**Plasmodium falciparum PIMMS43 – Ookinete surface protein PIMMS43 [C6KT40]**

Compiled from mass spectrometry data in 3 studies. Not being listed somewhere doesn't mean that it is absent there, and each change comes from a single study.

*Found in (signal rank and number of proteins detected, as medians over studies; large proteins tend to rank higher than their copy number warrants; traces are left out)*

- gametocytes — #550 of 4300 (1 study)
- ookinetes — #480 of 1400 (1 study)
- cultured cells — #2100 of 4100 (1 study)

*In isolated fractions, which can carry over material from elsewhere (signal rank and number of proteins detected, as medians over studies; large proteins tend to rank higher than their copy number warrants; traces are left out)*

- gametocytes, 25-35% sucrose fraction — #180 of 1600 (1 study)
- gametocytes, 45-60% sucrose fraction — #340 of 1700 (1 study)
- gametocytes, 35-45% sucrose fraction — #380 of 1700 (1 study)

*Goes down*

- Plasmodium falciparum parasites in cultured human red blood cells, whole cell lysate; GID1 knockout vs wild type: 2.5x (n=5)
- Plasmodium falciparum parasites in cultured human red blood cells, whole cell lysate; GID2 knockout vs wild type: 2x (n=5)
- Plasmodium falciparum gametocytes in cultured human red blood cells; GD1 knockout vs wild type, day 5: 9.5x (n=5)
- Plasmodium falciparum IGP2 gametocytes in cultured human red blood cells; DPL deletion vs wild type, day 6: 1.7x (n=4)
- Plasmodium falciparum IGP2 gametocytes in cultured human red blood cells; DPL deletion vs wild type, day 9: 2.1x (n=4)